Glycine max Peptide N-acetyl-beta-D-glucosaminyl asparaginase amidase A N-terminal domain-containing protein (LOC100785850)

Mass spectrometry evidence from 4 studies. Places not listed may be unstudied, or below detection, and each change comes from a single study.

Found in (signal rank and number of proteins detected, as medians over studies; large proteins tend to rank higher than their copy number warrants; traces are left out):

- leaf | rank 2100 of 7200 (1 study)
- seed | rank 1800 of 3500 (1 study)
- root | rank 2500 of 5500 (1 study)
- alternative protein food | rank 2200 of 4300 (1 study)